Title: Ints6 (Integrator complex subunit 6) in Rattus norvegicus

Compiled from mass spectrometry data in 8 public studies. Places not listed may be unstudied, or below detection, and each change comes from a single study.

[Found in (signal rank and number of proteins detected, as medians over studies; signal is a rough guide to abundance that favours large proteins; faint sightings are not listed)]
* R28 cells — rank 860 of 4200 (1 study)
* Sertoli cells — rank 1200 of 4400 (1 study)
* spermatocytes — rank 1300 of 4300 (1 study)
* spermatids — rank 1600 of 4200 (1 study)
* INS-1E cells — rank 3400 of 10000 (1 study)
* heart primordium — rank 3700 of 7200 (1 study)
* neurointermediate lobe of pituitary — rank 4200 of 7800 (1 study)
* primitive heart tube — rank 4100 of 7100 (1 study)
* testis — rank 3700 of 5600 (1 study)
* NR8383 cells — rank 4200 of 6000 (1 study)

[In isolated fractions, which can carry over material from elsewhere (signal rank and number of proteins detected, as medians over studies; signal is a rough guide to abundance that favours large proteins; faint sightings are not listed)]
* INS-1E cells, nucleus — rank 1200 of 9300 (1 study)
* INS-1E cells, membranes — rank 2100 of 9300 (1 study)
* L6 myoblasts, membranes — rank 1800 of 6200 (1 study)

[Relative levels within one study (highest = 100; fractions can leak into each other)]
* fractions of INS-1E cells: nucleus 100, membranes 34, whole 17, cytoplasm 2

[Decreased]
* 3 days of differentiation vs undifferentiated myoblasts, in membrane-enriched fraction of rat L6 myoblast cell line differentiated into myotubes: 1.4x (n=3)
* 7-day myotubes vs undifferentiated myoblasts, in membrane-enriched fraction of rat L6 myoblast cell line differentiated into myotubes: 1.5x (n=3)

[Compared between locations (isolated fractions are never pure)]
* cytoplasm vs total lysate, in Rattus norvegicus INS-1E cells: 13x lower (n=3)
* membrane fraction vs total lysate, in Rattus norvegicus INS-1E cells: 1.6x higher (n=3)
* nucleus vs total lysate, in Rattus norvegicus INS-1E cells: 5.2x higher (n=3)